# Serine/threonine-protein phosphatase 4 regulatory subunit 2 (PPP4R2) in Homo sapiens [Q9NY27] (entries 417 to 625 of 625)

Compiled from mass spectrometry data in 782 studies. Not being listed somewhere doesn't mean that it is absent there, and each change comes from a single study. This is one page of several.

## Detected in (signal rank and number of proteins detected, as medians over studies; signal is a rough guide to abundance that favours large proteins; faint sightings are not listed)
- induced hepatocytes — #3200 of 5900 (1 study)
- cortical organoids — #3000 of 4900 (3 studies, 2800 to 3200)
- kidney tubulointerstitium — #3500 of 6800 (1 study)
- metastatic pancreatic ductal adenocarcinoma tumor — #3500 of 7000 (1 study)
- LPS141 cells — #3500 of 6600 (1 study)
- jejunal enteroids — #3500 of 6700 (1 study)
- VL-17A cells — #3300 of 6100 (1 study)
- liver endothelial cells — #3900 of 8400 (1 study)
- IGROV1 cells — #3100 of 5200 (1 study)
- head and neck squamous cell carcinoma tumor — #4100 of 9200 (1 study)
- iPSC-derived astrocytes — #3600 of 6900 (3 studies, 2300 to 4200)
- HCC1937 cells — #2700 of 4100 (1 study)
- urothelial tumoroids — #2700 of 3800 (1 study)
- liver — #3700 of 7500 (2 studies, 2900 to 4500)
- RPE1 cells — #3100 of 5100 (2 studies, 2500 to 3700)
- KYSE-270 cells — #3900 of 8300 (1 study)
- MRC-5 cells — #3000 of 4700 (2 studies, 2300 to 3600)
- HFF-1 cells — #3700 of 7200 (2 studies, 2900 to 4400)
- cancer cell lines — #3600 of 6900 (2 studies, 3000 to 4200)
- urothelial cells — #3800 of 7500 (1 study)
- MCF10A cells — #3700 of 7200 (5 studies, 2200 to 4900)
- NIH:OVCAR-3 cells — #3100 of 4900 (1 study)
- RH36 cells — #2800 of 4300 (1 study)
- PEO1 cells — #3500 of 6300 (1 study)
- THP-1 macrophages (Homo sapiens with Vaccinia virus) — #3700 of 7200 (1 study)
- HFFF-TERT fibroblasts (Homo sapiens with human cytomegalovirus) — #3700 of 7300 (1 study)
- skin organoid epidermis — #3700 of 7100 (1 study)
- astrocytes — #3300 of 5600 (1 study)
- bone marrow mesenchymal stem cells — #3700 of 7100 (1 study)
- bronchial epithelial cells (Homo sapiens with Severe acute respiratory syndrome coronavirus 2) — #3200 of 5400 (1 study)
- bladder cancer cell lines — #3100 of 4900 (1 study)
- cardiac organoids — #3600 of 6600 (1 study)
- tumor — #3500 of 6200 (1 study)
- granulosa cells — #3200 of 5200 (2 studies, 2900 to 3500)
- HEL cells — #3300 of 5500 (1 study)
- valve interstitial cells — #3900 of 7600 (1 study)
- T24 cells — #4000 of 7700 (2 studies, 3200 to 4700)
- SK-MEL-239 cells — #3100 of 4700 (1 study)
- blood outgrowth endothelial cells — #4100 of 8300 (1 study)
- A1847 cells — #3000 of 4400 (1 study)
- OE33 cells — #3400 of 5500 (1 study)
- liver sinusoidal endothelial cells — #3800 of 6800 (1 study)
- breast — #3500 of 5900 (1 study)
- bronchial epithelial cells (Homo sapiens with Severe acute respiratory syndrome-related coronavirus) — #3400 of 5400 (1 study)
- MRC-5 cells (Homo sapiens with Simian adenovirus Y25 with Severe acute respiratory syndrome coronavirus 2) — #3600 of 5900 (1 study)
- BLM cells — #4100 of 7700 (1 study)
- cholangiocytes — #4000 of 7500 (1 study)
- EGI-1 cells — #3600 of 5800 (1 study)
- dermal microvascular endothelial cells — #3800 of 6700 (2 studies, 3600 to 4100)
- jejunal mucosa — #3800 of 6400 (1 study)
- iPSC-derived neurons — #3900 of 6900 (5 studies, 1500 to 5300)
- foreskin fibroblasts — #4100 of 7200 (1 study)
- iPSC-derived cardiac cells — #3900 of 6800 (1 study)
- D283 Med cells — #4700 of 9600 (1 study)
- enteroids — #3800 of 6300 (1 study)
- myotubes — #3300 of 4800 (1 study)
- iPSC-derived cardiomyocytes — #3900 of 6500 (3 studies, 2600 to 4500)
- CD8+ CAR-T cells — #3800 of 6400 (1 study)
- KM12SM cells — #4000 of 6700 (1 study)
- iPSC-derived astrocytes (Homo sapiens with JC polyomavirus) — #4200 of 7600 (1 study)
- placenta barrier model — #4100 of 7000 (1 study)
- HFF-1 cells (Homo sapiens with Human betaherpesvirus 5) — #3500 of 5100 (1 study)
- colon organoids — #4200 of 7500 (1 study)
- microglia — #4200 of 7200 (1 study)
- Huh7 cells (Homo sapiens with MERS coronavirus) — #4100 of 6900 (1 study)
- KM12C cells — #4100 of 6800 (1 study)
- synovial fibroblasts — #3900 of 6000 (1 study)
- HMy2.C1R cells — #4400 of 7700 (1 study)
- AGS cells — #3700 of 5300 (3 studies, 3100 to 4300)
- kidney — #4000 of 6400 (1 study)
- TIG-3 cells — #4100 of 6700 (1 study)
- osteoblasts — #4300 of 7100 (1 study)
- liver metastasis — #4300 of 7000 (1 study)
- organotypic epidermis — #4300 of 6700 (1 study)
- medulloblastoma tumor — #4800 of 8300 (1 study)
- kidney cortex — #4200 of 6200 (1 study)
- differentiated neural progenitor cells — #4100 of 5900 (1 study)
- Huh7 cells (Homo sapiens with SARS coronavirus) — #4300 of 6500 (1 study)
- SW1463 cells — #5000 of 8600 (1 study)
- articular chondrocytes — #4900 of 7200 (1 study)

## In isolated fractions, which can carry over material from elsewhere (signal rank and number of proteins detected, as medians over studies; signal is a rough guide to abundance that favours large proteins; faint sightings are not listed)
- JEG-3 cells, extracellular vesicles — #190 of 1600 (1 study)
- HEK293T cells, gel filtration complex fractions — #450 of 1500 (1 study)
- HEK293F cells, nucleus — #1400 of 5100 (1 study)
- Huh7 cells, cytoplasm — #1500 of 5700 (1 study)
- fibroblasts, nucleus — #1600 of 6600 (1 study)
- fibroblasts, nucleus (Homo sapiens with Murine respirovirus) — #1700 of 6600 (1 study)

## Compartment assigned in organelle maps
- cytosol — U2OS cells, Flp-In 293 cells, HEK293 cells, SGBS adipocytes, CFBE41o- cells, A549 cells
- nucleus — NCI-H1568 cells, NCI-H1975 cells, NCI-H2009 cells, NCI-H727 cells
- nucleosol — HCC827 cells, MCF7 cells, NCI-H322 cells

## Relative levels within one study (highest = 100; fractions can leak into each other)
- embryoid bodies 100, induced pluripotent stem cells 76, foreskin fibroblasts 37
- KG-1a cells 100, MM6 cells 87, OCI-AML3 cells 80, Mono-Mac-6 cells 76, down to HL-60 cells 39
- A375 cells 100, RPMI-7951 cells 89, G-361 cells 65, SH-4 cells 63, down to SK-MEL-1 cells 42
- SU.86.86 cells 100, COR-L24 cells 66, TT cells 41, KYSE-270 cells 33
- MCF7 cells 100, NCI-H2030 cells 67, SK-MEL-147 cells 65, SK-MEL-2 cells 59, down to BLM cells 47
- MIA PaCa-2 cells 100, AsPC-1 cells 95, HPAC cells 84, PANC-1 cells 68, down to SW1990 cells 53
- fractions of neural stem cells: cytosol 100, whole 83, nucleus 17
- fractions of HEK293T cells: whole 100, microsomes 53, SEC61b-positive ER membrane vesicles 15

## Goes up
- SARS-CoV-2 infection vs mock — primary human brain astrocytes cultured from healthy cortical tissue — 1.4× (n=3)
- HIV-1 and SARS-CoV-2 co-infection vs mock — primary human brain astrocytes cultured from healthy cortical tissue — 1.6× (n=3)
- 24 h after induction vs uninduced, both DMSO vehicle — chromatin fraction of human BLaER1 cells — 1.8× (n=3)
- paraquat (100 µM, 24 h) vs untreated — primary human brain microvascular endothelial cells — 3.9× (n=3)
- colorectal cancer tumor vs adjacent normal tissue — colon tissue from colorectal cancer patients — 1.6× (n=45)
- CSC-enriched spheroids in serum-free 3D culture vs adherent parental cells in serum-containing medium — human HCT116 colorectal cancer cells — 1.8× (n=3)
- HNF4A DNA-binding domain deletion vs wild type, at day 9 — hepatic progenitor cells (day 9 of differentiation) derived from human embryonic stem cells — 2.3× (n=4)
- simvastatin (25 µM, 48 h) vs vehicle control — human HepG2 cells — quantified only in simvastatin (n=3, technical repeats)
- HCMV infection (72 h) vs mock, in ZAP knockout cells — human HFF-1 foreskin fibroblasts — 1.5× (n=4)
- day 4 vs day 0 of neuronal differentiation — H9 human embryonic stem cells differentiating into induced neurons by NGN2 induction — 1.5× (n=2)
- day 6 vs day 0 of neuronal differentiation — H9 human embryonic stem cells differentiating into induced neurons by NGN2 induction — 1.5× (n=2)
- day 8 vs day 0 of neuronal differentiation — H9 human embryonic stem cells differentiating into induced neurons by NGN2 induction — 1.3× (n=2)
- day 10 vs day 0 of neuronal differentiation — H9 human embryonic stem cells differentiating into induced neurons by NGN2 induction — 1.4× (n=2)
- day 12 vs day 0 of neuronal differentiation — H9 human embryonic stem cells differentiating into induced neurons by NGN2 induction — 1.4× (n=2)
- iPSC 201B7 vs parental dermal fibroblasts — human induced pluripotent stem cells 201B7 vs human dermal fibroblasts HDF1388 in culture — 3× (n=3)
- differentiation day 4 (96 h) vs proliferating myoblasts (day -1) — immortalized human KM155C25 skeletal muscle satellite cells — 1.3× (n=3)
- hepatocellular carcinoma tumor vs adjacent non-tumor tissue — liver tissue from patients with hepatocellular carcinoma — 2.4× (n=124)
- MDA-MB-231 triple-negative breast cancer cells vs non-tumorigenic MCF-10A cells — human MDA-MB-231 breast cancer cells vs human MCF-10A breast epithelial cells — 1.8× (n=9)
- SETDB1 knockdown vs control siRNA, both with TGFb1 — conditioned medium of immortalized Duchenne muscular dystrophy human myotubes — quantified only in siSETDB1 + TGFb (n=3)
- olaparib vs DMSO, both ARH3 knockout with 90 min H2O2 — chromatin fraction of human U2OS ARH3 knockout cells — 1.8× (n=4)

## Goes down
- 6 Gy irradiation (48 h) vs untreated, in PBRM1 knockout cells — human 1BR3-hTERT immortalized fibroblasts — 1.3× (n=2)
- influenza A virus infection (18 h) vs mock — human A549 cells — 2.1× (n=3)
- RS-35d (20 µM, 24 h) vs DMSO vehicle — human BxPC-3 pancreatic ductal adenocarcinoma cells — 4× (n=3)
- doxycycline-induced EWSR1-ERG knockdown vs untreated — human CHLA-25 Ewing sarcoma cells with doxycycline-inducible EWSR1-ERG shRNA — 1.6× (n=3)
- FBL knockdown vs scrambled control, 96 h — cultured human cells — 1.3× (n=3)
- NDUFB10 knockout vs wild type — human HEK293T cells — 1.6× (n=3)
- day 12 of hepatogenic differentiation vs day 0 undifferentiated — human induced pluripotent stem cells undergoing hepatogenic differentiation — 2.4× (n=4)
- day 12 of HC3X differentiation vs day 0 undifferentiated — human induced pluripotent stem cells undergoing hepatogenic differentiation — 2.1× (n=4)
- Torin2 (24 h) vs DMSO — human HMC3 microglial cells — 2.6× (n=3)
- PHLDA1 silencing vs control shRNA — human IMR-32 neuroblastoma cells stably transduced with shRNA lentivirus — 1.7× (n=5)
- Ngn2-induced neurons (18 days) vs hiPSCs — human hiPSC-derived Ngn2-induced neurons vs human hiPSCs — 1.5× (n=2)
- ATG12 knockout vs wild type — day-12 induced neurons derived from human H9 embryonic stem cells — 1.6× (n=3)
- 9 days of differentiation vs undifferentiated iPSCs — human iPSC-derived NGN2-induced glial-free excitatory neurons (igNeurons) differentiated from iPSCs — 2× (n=3)
- day 40 neurons vs undifferentiated iPSCs — human iPSC-derived NGN2-induced glial-free excitatory neurons (igNeurons) differentiated from iPSCs — 3.1× (n=3)
- day 7 of neuronal induction vs undifferentiated iPSCs — human iPSC-derived cells carrying doxycycline-inducible NGN2, cultured feeder-free — 1.9× (n=3)
- day 14 of neuronal induction vs undifferentiated iPSCs — human iPSC-derived cells carrying doxycycline-inducible NGN2, cultured feeder-free — 2.2× (n=3)
- day 60 vs day 5 of maturation, cTnC D65A mutant — human iPSC-derived cardiomyocytes — 7.4× (n=3)
- day 17 of differentiation vs day 0 — human induced pluripotent stem cells differentiated into keratinocytes in culture — 1.6× (n=5)
- day 14 of neuronal differentiation vs undifferentiated iPSCs — human KOLF2.1J iPSCs differentiated into neurons in culture — 1.9× (n=5)
- day 21 of neuronal differentiation vs undifferentiated iPSCs — human KOLF2.1J iPSCs differentiated into neurons in culture — 2.2× (n=5)
- day 28 of neuronal differentiation vs undifferentiated iPSCs — human KOLF2.1J iPSCs differentiated into neurons in culture — 3× (n=5)
- day 5 vs day 0 of doxycycline-induced NGN3 differentiation — human NGN3-inducible iPSC-derived neurons (NGN3m line) differentiated in culture — 2.3× (n=3)
- day 5 vs day 3 of doxycycline-induced NGN3 differentiation — human NGN3-inducible iPSC-derived neurons (NGN3m line) differentiated in culture — 2.4× (n=3)
- day 13 of differentiation vs day 0 iPSCs — human Ff-I01 iPSCs differentiated into hepatocyte-like cells in 2D culture — 1.8× (n=3)
- day 17 of differentiation vs day 0 iPSCs — human Ff-I01 iPSCs differentiated into hepatocyte-like cells in 2D culture — 2.5× (n=2)
- day 21 of differentiation vs day 0 iPSCs — human Ff-I01 iPSCs differentiated into hepatocyte-like cells in 2D culture — 1.9× (n=3)
- apical-out suspension culture vs Matrigel culture, both in differentiation medium for 6 days — human jejunal enteroids derived from adult stem cells — 2.2× (n=4)
- day 15 of differentiation vs day 0, wild type — human LUHMES cells differentiated towards neurons in culture — 1.7× (n=3)
- CD44 siRNA knockdown vs control — human MDA-MB-231 breast cancer cells — 1.3× (n=3)
- palbociclib (7 days) vs DMSO, in serum-containing medium — human MDA-MB-231 breast cancer cells — 1.9× (n=2)
- palbociclib (7 days) vs DMSO, serum-free medium for the last 24 h — human MDA-MB-231 breast cancer cells — 1.8× (n=3)
- 100 nM crenolanib vs DMSO control — human MOLM-14 acute myeloid leukemia cells — 1.3× (n=3)
- day 8 vs day 0 of neuronal induction, 2D culture — human ReNcell neural stem cells differentiated into neurons — 1.6× (n=2)
- day 18 vs day 0 of neuronal induction, 2D culture — human ReNcell neural stem cells differentiated into neurons — 1.7× (n=2)
- day 3 vs day 0 of neuronal induction, 3D culture — human ReNcell neural stem cells differentiated into neurons — 1.4× (n=2)
- day 8 vs day 0 of neuronal induction, 3D culture — human ReNcell neural stem cells differentiated into neurons — 1.4× (n=2)
- day 18 vs day 0 of neuronal induction, 3D culture — human ReNcell neural stem cells differentiated into neurons — 1.4× (n=2)
- palbociclib 6 days vs 2 days — human RPE1 cells arrested in G1 with palbociclib — 1.5× (n=3)
- palbociclib alone (enlarged) vs palbociclib plus Torin1 for 6 days — human RPE1 cells arrested in G1 with palbociclib — 1.6× (n=3)
- enlarged cells vs contact-inhibited cells, both in palbociclib for 6 days — human RPE1 cells arrested in G1 with palbociclib — 1.6× (n=3)
- 10 µM TCBPA vs DMSO (4 days) — in vitro differentiated human SGBS adipocytes — 1.5× (n=4)
- 10 µM TCBPA vs DMSO (8 days) — in vitro differentiated human SGBS adipocytes — 1.5× (n=4)
- Semliki Forest virus infection vs mock — human THP-1 cells — 1.6× (n=4)
- aging vs control — human WI-38 fibroblast cells — 2×

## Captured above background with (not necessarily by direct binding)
- anti-PP4C vs IgG, control shRNA — immunoprecipitates from human 59M ovarian cancer cells — quantified only in ctrl PP4C IP (n=3)
- anti-PPP4R3B vs IgG, control shRNA — immunoprecipitates from human 59M ovarian cancer cells — quantified only in ctrl R3B IP (n=3)
- V5-CT45 pull-down vs V5 alone — anti-V5 pull-downs from human COV318 ovarian cancer cells — 40× (n=3)
- BirA*Flag-tLT330 pull-down vs BirA*Flag alone — streptavidin pull-downs from human HEK293 cells — 11× (n=3)
- tLT330-BirA*Flag pull-down vs BirA*Flag alone — streptavidin pull-downs from human HEK293 cells — 12× (n=3)
- AMP-Rlig1 pull-down vs bead control, unstressed cells — pull-downs with recombinant AMP-Rlig1 from lysates of human HEK293 Rlig1-knockout cells vs pull-downs with beads alone from lysates of human HEK293 Rlig1-knockout cells — 9.4× (n=3)
- AMP-Rlig1 pull-down vs bead control, menadione-treated cells — pull-downs with recombinant AMP-Rlig1 from lysates of human HEK293 Rlig1-knockout cells vs pull-downs with beads alone from lysates of human HEK293 Rlig1-knockout cells — 4.5× (n=3)
- H1.2 pull-down vs empty beads — Strep-Tactin pull-downs from human HEK293T cell lysate — 24× (n=3)
- H1.2 pull-down vs beads only — Strep-tag pull-downs from human HEK293T cell lysate with recombinant H1.2 bait vs Strep-tag pull-downs from human HEK293T cell lysate with no bait protein — 98× (n=3)
- PSMA4-BirA* pull-down vs BirA* alone — streptavidin pull-downs from human HEK293T (Flp-In T-REx 293) cells with tetracycline-induced expression of the biotin ligase BirA*, grown with biotin — 2.8× (n=4)
- EV RNA-tagged pull-down vs control, 1 h co-incubation — RNA-binding protein pull-downs from human Jurkat T cells co-incubated with EVs from RBE cells — quantified only in EV RNA 1 h (n=3)
- EV RNA-tagged pull-down vs control, 3 h co-incubation — RNA-binding protein pull-downs from human Jurkat T cells co-incubated with EVs from RBE cells — quantified only in EV RNA 3 h (n=3)
- EV RNA-tagged pull-down vs control, 5 h co-incubation — RNA-binding protein pull-downs from human Jurkat T cells co-incubated with EVs from RBE cells — quantified only in EV RNA 5 h (n=3)
- ERα-Flag BAR without doxycycline vs with doxycycline (ERα-Flag silenced) — anti-Flag BAR pull-downs from human MCF7-Tet-Off cells with inducible ERα-Flag — 3.3× (n=3)
- V5-CT45 pull-down vs V5 alone — anti-V5 pull-downs from human OVCAR5 ovarian cancer cells — 150× (n=3)
- PPP4R3A-Venus vs Venus alone, V5 control cells, untreated — affinity purifications from human OVCAR5 cells — quantified only in V5 R3A (n=3)
- PPP4R3A-Venus vs Venus alone, V5-CT45 cells, untreated — affinity purifications from human OVCAR5 cells — quantified only in CT45 R3A (n=3)
- TurboID-TAp53β pull-down vs TurboID alone — streptavidin pull-downs from human U2OS Flp-In T-REx cells expressing TurboID fusions, induced with tetracycline for 24 h — quantified only in TAp53β (n=3)
- TurboID-Δ133p53α pull-down vs TurboID alone — streptavidin pull-downs from human U2OS Flp-In T-REx cells expressing TurboID fusions, induced with tetracycline for 24 h — quantified only in Δ133p53α (n=3)
- TurboID-Δ40p53α pull-down vs TurboID alone — streptavidin pull-downs from human U2OS Flp-In T-REx cells expressing TurboID fusions, induced with tetracycline for 24 h — quantified only in Δ40p53α (n=3)

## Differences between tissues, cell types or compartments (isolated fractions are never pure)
- CAF secretome vs colorectal cancer cell secretome — Homo sapiens culture medium — 1.3× lower (n=9)
- fibroblasts vs iPSCs — Homo sapiens — 2× lower (n=3)
- nuclear fraction vs cytoplasmic fraction — Homo sapiens HEK293F cells — 1.7× higher (n=4)
- microsomes vs cell lysate — human HEK293T cells expressing cleavable epitope-tagged SEC61b — 1.9× lower (n=3)
- KURAMOCHI vs CAOV3 cells — Homo sapiens — 2.6× lower (n=6)
- nucleus vs whole cell input — human neural stem cells — 4.8× lower (n=4)
- nucleus vs cytosol — human neural stem cells — 5.9× lower (n=4)
- hSYN1::dTomato+ neurons vs SOX2::EGFP+ progenitors at day 40 — Homo sapiens — 1.3× lower (n=3)
- PC3 vs 22RV1 cells, both vehicle controls in full medium — Homo sapiens — 2.2× lower (n=2)
- RKO cells vs iPSCs — Homo sapiens — 1.3× lower (n=3)

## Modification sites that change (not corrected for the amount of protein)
- K246 acetylation (Q9NY27): MS-275 (3 µM, 24 h) vs untreated — human HAP1 cells — 1.3× lower (n=3)
- S146 phosphorylation (Q9NY27): MRTX1257 (24 h) vs DMSO — human MIA PaCa-2 pancreatic cancer cells — 3.5× higher (n=4)
- S159 phosphorylation (Q9NY27): SCF (30 min) vs untreated — human skin-derived mast cells cultured from skin — 1.7× higher (n=3)
- S159 phosphorylation (Q9NY27): SCF (30 min) vs untreated — human skin-derived mast cells cultured from foreskin tissue — 1.7× higher (n=3)
- S161 phosphorylation (Q9NY27): 10% serum (10 min) vs untreated — human HaCaT cells — 160× higher (n=4)
- S226 phosphorylation (Q9NY27): hypoxia and glucose deprivation vs normoxia and glucose-replete — human 5637 bladder cancer cells — 1.5× lower (n=3)
- S226 phosphorylation (Q9NY27): CT45 siRNA vs control siRNA, untreated — human 59M ovarian cancer cells — 1.6× lower (n=4)
- S226 phosphorylation (Q9NY27): orthochromatic stage vs polychromatophilic stage — FACS-sorted erythroid cells from in vitro differentiation of human CD34+ hematopoietic stem and progenitor cells — 4.7× lower (n=4)
- S226 phosphorylation (Q9NY27): MRTX1257 (24 h) vs DMSO — human NCI-H358 lung cancer cells — 2× lower (n=4)
- S226 phosphorylation (Q9NY27): activation for 6 h vs unstimulated — human Jurkat T cells — 1.9× lower (n=3)
- S226 phosphorylation (Q9NY27): MRTX1257 (24 h) vs DMSO — human MIA PaCa-2 pancreatic cancer cells — 1.7× lower (n=4)
- S226 phosphorylation (Q9NY27): cisplatin for 24 h vs untreated, V5-CT45 cells — human OVCAR5 ovarian cancer cells — 1.8× lower (n=4)
- S226 phosphorylation (Q9NY27): DYRK1B-SFB overexpression (doxycycline, 36 h) vs DYRK1B control line — human RPE1 epithelial cells — 1.5× lower (n=2)
- S226 phosphorylation (Q9NY27): LB-100 (4 µM, 12 h) vs untreated — human SW-480 colorectal adenocarcinoma cells — 3.1× lower (n=4)
- S226 phosphorylation (Q9NY27): MRTX1257 (72 h) vs DMSO — human SW837 colorectal cancer cells — 1.4× lower (n=4)
- T173 phosphorylation (Q9NY27): 30 min anti-IgM stimulation vs unstimulated, both with DMSO solvent — human BL-2 Burkitt lymphoma cells — 1.7× lower (n=2)
- T173 phosphorylation (Q9NY27): vvDD-IL2 vaccinia virus infection vs mock — human PANC-1 pancreatic carcinoma cells — 1.3× lower (n=4)
- T173 phosphorylation (Q9NY27): 8 days vs 0 min of differentiation — human pluripotent stem cells differentiating into cerebral organoids — 1.4× lower (n=4)